## TP73 (Tumor protein p73) in Homo sapiens [O15350]

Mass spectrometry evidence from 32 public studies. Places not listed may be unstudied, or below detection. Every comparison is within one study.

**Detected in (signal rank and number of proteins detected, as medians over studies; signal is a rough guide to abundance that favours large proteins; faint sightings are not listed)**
* Merkel cell carcinoma xenograft tumor (Homo sapiens with Mus musculus)  #2100 of 11000 (1 study)
* skin tumor  #2500 of 6500 (1 study)
* LP-1 cells  #3100 of 8100 (1 study)
* NCI-H660 cells  #3600 of 9500 (1 study)
* 1321N1 cells  #5200 of 11000 (1 study)
* lymphoma cell lines  #5000 of 9100 (1 study)
* SUM159PT cells  #4200 of 6400 (1 study)
* HEK293 cells  #4900 of 8700 (3 studies, 2700 to 7000)
* HEK293 Flp-In cells  #4800 of 8400 (1 study)
* Flp-In T-REx 293 cells  #4800 of 8300 (1 study)
* MDA-MB-468 cells  #6000 of 11000 (1 study)
* KYSE-270 cells  #5300 of 8300 (1 study)
* D283 Med cells  #5700 of 9600 (1 study)
* COR-L24 cells  #5500 of 8500 (1 study)
* SNU-C5 cells  #5300 of 8000 (1 study)
* Huh7 cells  #6200 of 11000 (1 study)
* SNU-C5 cells (Homo sapiens with Escherichia coli)  #5800 of 9100 (1 study)
* HCT116 cells  #6300 of 11000 (1 study)
* SK-MEL-28 cells  #6800 of 11000 (1 study)
* LS180 cells  #7200 of 11000 (1 study)

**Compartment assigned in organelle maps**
* nucleus  NCI-H1568 cells, NCI-H727 cells

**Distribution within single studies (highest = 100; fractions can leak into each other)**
* HCC1143 cells 100, T47D cells 94, MDA-MB-157 cells 67, HCC1419 cells 58, down to SUM149PT cells 36
* MDA-MB-453 cells 100, HCC1937 cells 78, MDA-MB-468 cells 76, SUM185PE cells 61, down to BT-549 cells 36
* CCRF-SB cells 100, MOLT-17 cells 88, DND-41 cells 87, KOPN-8 cells 85, down to MHH-CALL-4 cells 8

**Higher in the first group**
* squamous cell carcinoma vs adenocarcinoma [early-stage non-small cell lung cancer tumours]: 1.8x (n=32)
* large cell neuroendocrine carcinoma vs adenocarcinoma [early-stage non-small cell lung cancer tumours]: 1.8x (n=10)
* temozolomide for 3 days vs untreated [human U251 glioblastoma cells under continuous temozolomide treatment]: 2.5x (n=5)
* temozolomide for 6 days vs untreated [human U251 glioblastoma cells under continuous temozolomide treatment]: 3.2x (n=5)
* temozolomide for 10 days vs untreated [human U251 glioblastoma cells under continuous temozolomide treatment]: 1.7x (n=5)

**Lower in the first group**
* KRAS G13D vs wild-type KRAS expression [human HEK293 Flp-In T-REx cells with tetracycline-induced KRAS-APEX2 fusion]: 1.6x (n=3)
* BI03058451 (1 µM, 24 h) vs DMSO [human HEK293 cells]: 1.3x (n=3)
* chronic heat stress 39 °C for 1 day vs 37 °C, wild type [human HEK293T cells]: 1.6x (n=3)
* PHD2 and GSTP1 double knockout vs control [human HT29 colorectal cancer cells]: quantified only in Control (n=3)
* hypoxia vs normoxia, both at pH 6.4 [human SW1222 colorectal cancer cells]: 6.8x (n=3)

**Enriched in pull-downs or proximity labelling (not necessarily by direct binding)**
* unmodified AMANZI A RNA pull-down vs sense control RNA pull-down [RNA pull-downs from nuclear extract of human cultured cells]: 2.4x (n=3)
* E326K GCase pull-down vs empty vector control [anti-FLAG pull-downs from human Flp-In T-REx HEK293 cells inducibly expressing V5-FLAG-tagged GCase or empty vector]: 3.7x (n=2)
* EZH2 ProtA-TurboID vs IgG control, after DMSO [human NCI-H69 small cell lung cancer cells]: 2.3x (n=3)
* TurboID-TRIM52 pull-down vs TurboID-EGFP pull-down, both with epoxomicin [streptavidin pull-downs of biotinylated proteins from human RKO cells expressing TurboID-TRIM52 vs streptavidin pull-downs of biotinylated proteins from human RKO cells expressing TurboID-EGFP]: 3.2x (n=3)

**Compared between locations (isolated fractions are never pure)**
* nuclear fraction vs cytoplasmic fraction [Homo sapiens HEK293F cells]: quantified only in nucleus input (n=4)

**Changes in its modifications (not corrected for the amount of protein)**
* K150 acetylation (O15350): MS-275 (3 µM, 24 h) vs untreated [human HAP1 cells]: 1.4x lower (n=3)
* K150 acetylation (O15350): catalytically inactive HDAC2 transgene vs wild type [human HAP1 cells]: 1.5x higher (n=3)
* S412 phosphorylation (O15350): 10% serum (10 min) vs untreated [human DLD-1 cells]: 5.9x higher (n=4)
* S412 phosphorylation (O15350): 10% serum (10 min) vs untreated [human HaCaT cells]: 2.3x higher (n=4)
* S412 phosphorylation (O15350): 10% serum (10 min) vs untreated [human MIA PaCa-2 cells]: 2.5x higher (n=4)
* S412 phosphorylation (O15350): 10% serum (10 min) vs untreated [human ML-1 cells]: 3.1x higher (n=4)